## Homo sapiens ANKH (Mineralization regulator ANKH)

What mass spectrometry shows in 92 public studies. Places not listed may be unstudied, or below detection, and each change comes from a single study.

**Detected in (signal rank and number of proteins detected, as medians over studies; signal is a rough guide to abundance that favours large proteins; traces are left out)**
* OPM-2 cells | no. 1200 of 8100 (1 study)
* LP-1 cells | no. 1300 of 8100 (1 study)
* synovial membrane | no. 1700 of 7000 (1 study)
* articular chondrocytes | no. 1800 of 7200 (1 study)
* Merkel cell carcinoma xenograft tumor (Homo sapiens with Mus musculus) | no. 2200 of 11000 (1 study)
* ovarian tumor | no. 2600 of 8900 (1 study)
* diffuse intrinsic pontine glioma cells | no. 1800 of 3800 (1 study)
* SW1463 cells | no. 2800 of 8600 (1 study)
* 3D bone model | no. 1800 of 3300 (1 study)
* skeletal muscle fibers | no. 1900 of 3200 (1 study)
* A375 cells | no. 2700 of 6100 (7 studies, 2100 to 6200)
* liver metastasis | no. 2900 of 7000 (1 study)
* dentate gyrus | no. 2400 of 4900 (1 study)
* Purkinje cells | no. 2100 of 3400 (1 study)
* Hs 578T cells | no. 2700 of 5800 (1 study)
* mesangial cells | no. 3100 of 6800 (1 study)
* blood | no. 2200 of 3400 (1 study)
* craniopharyngioma | no. 2900 of 5300 (1 study)
* BT-549 cells | no. 3400 of 7000 (1 study)
* hepatic stellate cells | no. 3400 of 6400 (1 study)
* aortic valve | no. 2700 of 3800 (1 study)
* pancreatic islets | no. 3600 of 6900 (1 study)
* valve interstitial cells | no. 3900 of 7600 (1 study)
* LM2 cells | no. 3900 of 7100 (1 study)
* NCI-H660 cells | no. 4500 of 9500 (1 study)
* osteoblasts | no. 4000 of 7100 (1 study)
* bone marrow mesenchymal stem cells | no. 3500 of 5500 (2 studies, 2400 to 4600)
* TT cells | no. 4300 of 8100 (1 study)
* MIA PaCa-2 cells | no. 4500 of 8600 (1 study)
* LPS141 cells | no. 4000 of 6600 (1 study)
* lymphoma cell lines | no. 4700 of 9100 (1 study)
* COR-L24 cells | no. 4600 of 8500 (1 study)
* WM239A cells | no. 4300 of 7100 (1 study)
* Huh7 cells | no. 4000 of 6200 (1 study)
* PSN1 cells | no. 4800 of 8900 (1 study)
* Ewing sarcoma cells | no. 4500 of 7300 (1 study)
* pancreatic tumor | no. 4600 of 7600 (1 study)
* prefrontal cortex | no. 4900 of 8500 (1 study)
* CD4+ T cells | no. 4700 of 7700 (2 studies, 4400 to 4900)
* jejunal enterocytes | no. 4200 of 6200 (1 study)
* myocardium | no. 4200 of 6000 (1 study)
* melanoma cells | no. 4700 of 7400 (1 study)
* LX-2 cells | no. 4700 of 7300 (2 studies, 4600 to 4900)
* HT-29 cells | no. 4800 of 7500 (1 study)
* SW620 cells | no. 4500 of 6500 (1 study)
* OVCAR-3 cells | no. 4900 of 7300 (1 study)
* NCI-H1975 cells | no. 5300 of 7900 (1 study)
* KYSE-270 cells | no. 5500 of 8300 (1 study)
* iPSC-derived macrophages | no. 5700 of 9100 (1 study)
* SW480 cells | no. 5700 of 8500 (1 study)
* HT-1080 cells | no. 5800 of 8900 (1 study)
* Flp-In T-REx 293 cells | no. 5800 of 8300 (1 study)
* T-REx-293 cells | no. 6200 of 8900 (1 study)
* MDA-MB-231 cells | no. 6400 of 9400 (3 studies, 3000 to 6500)

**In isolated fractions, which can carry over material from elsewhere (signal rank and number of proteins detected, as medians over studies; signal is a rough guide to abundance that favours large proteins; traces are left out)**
* lens, urea-insoluble fraction | no. 110 of 400 (1 study)
* pancreatic stellate cells, cell surface | no. 400 of 1800 (1 study)
* BV-173 cells, cell surface | no. 720 of 2500 (1 study)

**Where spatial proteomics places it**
* ribosome (UniProt gives cell membrane) | SGBS adipocytes

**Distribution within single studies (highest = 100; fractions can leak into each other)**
* HCC1187 cells 100, BT-549 cells 49, HCC1569 cells 33, HCC1954 cells 27, down to HCC70 cells 23
* BV-173 cells cell surface 100, SEM cells cell surface 65, TOM-1 cells cell surface 42, EBV B lymphoblastoid cells cell surface 33, down to KOPN-8 cells cell surface 5
* SK-MEL-1 cells 100, A375 cells 47, RPMI-7951 cells 18, G-361 cells 13, down to SK-MEL-3 cells 3
* COG-LL-317 cells 100, 697 cells 68, Kasumi-2 cells 61, MOLT-17 cells 61, down to ALL-PO cells 21
* TT cells 100, COR-L24 cells 92, KYSE-270 cells 41

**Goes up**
* TGS1 knockdown vs control shRNA, in human acute myeloid leukaemia cells: 1.6-fold (n=3)
* FBL knockdown vs scrambled control, 96 h, in cultured human cells: 2-fold (n=3)
* late basophilic stage vs proerythroblast/early basophilic stage, in FACS-sorted erythroid cells from in vitro differentiation of human CD34+ hematopoietic stem and progenitor cells: 3.1-fold (n=4)
* chronic heat stress 39 °C for 4 days vs 37 °C, Hsp90β knockout, in human HEK293T cells: 1.8-fold (n=3)
* PSTK knockout vs wild type, in human HT-1080 cells: 2.1-fold (n=5)
* PSTK knockout vs wild type, both treated with BSO, in human HT-1080 cells: 2.6-fold (n=5)
* replicative senescent vs proliferative, in total lysate of human IMR90 lung fibroblasts: 1.6-fold (n=4)
* day 1 vs day 0 of neuronal differentiation, in H9 human embryonic stem cells differentiating into induced neurons by NGN2 induction: 2-fold (n=2)
* day 2 vs day 0 of neuronal differentiation, in H9 human embryonic stem cells differentiating into induced neurons by NGN2 induction: 1.9-fold (n=2)
* day 4 vs day 0 of neuronal differentiation, in H9 human embryonic stem cells differentiating into induced neurons by NGN2 induction: 1.9-fold (n=2)
* day 6 vs day 0 of neuronal differentiation, in H9 human embryonic stem cells differentiating into induced neurons by NGN2 induction: 2.3-fold (n=2); this study has 3 more such comparisons
* day 60 vs day 5 of maturation, cTnC D65A mutant, in human iPSC-derived cardiomyocytes: quantified only in D65A day 60 flat (n=3)
* day 14 of neuronal differentiation vs undifferentiated iPSCs, in human KOLF2.1J iPSCs differentiated into neurons in culture: quantified only in day 14 (n=5)
* pitavastatin (24 h) vs DMSO, in LacZ-expressing cells, in chronically BRAF-inhibitor adapted human K029A melanoma cells: 1.6-fold (n=3)
* LNCaP prostate cancer cells vs benign RWPE-1 cells, both in MEM, in human LNCaP prostate cancer cells vs human RWPE-1 benign prostate epithelial cells: 4.2-fold (n=3)
* 10 nM R1881 vs ethanol vehicle, in human LNCaP cells grown in charcoal-stripped serum medium: 3.1-fold (n=3)
* compound T (48 h) vs DMSO, in human LNCaP cells: 1.7-fold (n=3)
* CL1-5 cell line vs CL1-0 cell line, in membrane proteins from human lung adenocarcinoma cell lines: 2.5-fold (n=3)
* cisplatin-resistant vs cisplatin-sensitive, in human MDA-MB-231 triple-negative breast cancer cells: 1.5-fold (n=3)
* day 18 vs day 0 of neuronal induction, 2D culture, in human ReNcell neural stem cells differentiated into neurons: 2.3-fold (n=2)
* 10 µM TBBPA vs DMSO (8 days), in in vitro differentiated human SGBS adipocytes: 1.5-fold (n=4)
* differentiation for 10 days vs undifferentiated, wild type, in human SH-SY5Y neuroblastoma cells: 2.3-fold (n=3)
* temozolomide for 10 days vs untreated, in human U251 glioblastoma cells under continuous temozolomide treatment: 1.7-fold (n=5)

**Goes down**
* vemurafenib (24 h) vs untreated, in human A375 melanoma cells: quantified only in untreated (n=3)
* riboflavin-deficient vs 1 µM riboflavin medium, 96 h, in human A375 melanoma cells: 1.6-fold (n=5)
* riboflavin-deficient vs 1 µM riboflavin medium, 144 h, in human A375 melanoma cells: 2.4-fold (n=5)
* CR-1-31-B (10 nM, 36 h) vs DMSO, in human A375 melanoma cells: 1.6-fold (n=4)
* BRAF-inhibitor-resistant A375R vs parental A375, both DMSO-treated, in BRAF-inhibitor-resistant human A375R melanoma cells selected with PLX4032 vs human A375 melanoma cells: 3.6-fold (n=4)
* gefitinib-resistant HCC827/GR vs parental HCC827, in human HCC827 lung adenocarcinoma cells: quantified only in HCC827 parental (n=3)
* COX6B1 knockout vs wild type, in human HEK293 cells: 1.5-fold (n=3)
* chronic heat stress 39 °C for 1 day vs 37 °C, wild type, in human HEK293T cells: 1.8-fold (n=3)
* chronic heat stress 39 °C for 4 days vs 37 °C, Hsp90α knockout, in human HEK293T cells: 1.6-fold (n=3)
* HSV-1 (MOI 1, 5 days) vs mock infection, in human iPSC-derived (KOLF2.1J) neurons differentiated for 21 days: 1.7-fold (n=3)
* EZH2 inhibitor vs DMSO, in human SU-DHL-6 diffuse large B cell lymphoma cells: 6-fold (n=4)
* TBXT-inhibiting DARPin D4 vs control DARPin E3_5, both with non-targeting sgRNA, in human UM-Chor1 chordoma cells expressing Cas9: 1.7-fold (n=3)
* TBXT-inhibiting DARPin D4 vs control DARPin E3_5, both with IGFBP3 knockout, in human UM-Chor1 chordoma cells expressing Cas9: 1.6-fold (n=3)

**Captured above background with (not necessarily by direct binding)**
* biotin vs no biotin in MyrPalm-BirA* cells, in streptavidin pull-downs from sucrose-gradient fractions of human cells expressing MyrPalm-BirA*: quantified only in MyrPalm plus biotin (n=3)
* MyrPalm-BirA* with biotin vs non-targeted BirA*, in streptavidin pull-downs from sucrose-gradient fractions of human cells expressing MyrPalm-BirA* vs streptavidin pull-downs from sucrose-gradient fractions of human cells expressing BirA*: quantified only in MyrPalm plus biotin (n=2)

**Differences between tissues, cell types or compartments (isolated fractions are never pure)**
* late vs early endosomes, infected without amphotericin B, in Homo sapiens A549 cells: 1.9-fold higher (n=3)
* density fraction 4 (endo-lysosomal-enriched EVs) vs fraction 1 (plasma membrane-enriched EVs), in extracellular vesicles isolated by density gradient from postmortem brain tissue of individuals with Alzheimer's disease: 2.9-fold higher (n=8)
* membrane/organelle fraction vs cytosol, resting cells, in Homo sapiens CD4+ T cells: 7.8-fold higher (n=3)
* exomeres vs extracellular vesicle pellet, 2D culture, in conditioned medium of human DiFi colorectal cancer cells: quantified only in EV pellet 2D (n=3)
* supermeres vs extracellular vesicle pellet, 2D culture, in conditioned medium of human DiFi colorectal cancer cells: quantified only in EV pellet 2D (n=3)
* non-vesicular fraction vs small EVs, in conditioned medium of human DiFi colorectal cancer cells grown in a 3D hollow-fiber bioreactor: quantified only in Small EVs (n=4)
* hepatic stellate cells vs hepatocytes, in Homo sapiens: quantified only in Stellate cells (n=3)
* islets vs exocrine tissue, non-pregnant, in Homo sapiens: 2.9-fold higher (n=6)